**MCCC1 (Methylcrotonoyl-CoA carboxylase 1), Felis catus**

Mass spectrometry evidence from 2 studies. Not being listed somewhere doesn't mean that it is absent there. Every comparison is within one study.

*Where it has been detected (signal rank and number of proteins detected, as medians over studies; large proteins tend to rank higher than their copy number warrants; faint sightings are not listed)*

  renal cortex | #240 of 2600 (1 study)
  renal medulla | #420 of 2400 (1 study)
  heart | #370 of 530 (1 study)